DNA replication licensing factor MCM3 (CHLRE_06g295700v5) in Chlamydomonas reinhardtii

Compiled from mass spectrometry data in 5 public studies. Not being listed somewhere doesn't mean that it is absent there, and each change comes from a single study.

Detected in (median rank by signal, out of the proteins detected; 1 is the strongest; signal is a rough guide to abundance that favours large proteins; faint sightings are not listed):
cultured cells — no. 2100 of 7100 (3 studies, 1600 to 2100)

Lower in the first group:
very low CO2 (24 h) vs high CO2, in wild type, in Chlamydomonas reinhardtii CC-4349 cells grown photoautotrophically: 1.9× (n=6)

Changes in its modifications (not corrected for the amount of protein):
S545 phosphorylation (CHLRE_06g295700v5): PetD ΔN vs wild type, in Chlamydomonas reinhardtii cells: quantified only in PetD ΔN (n=4)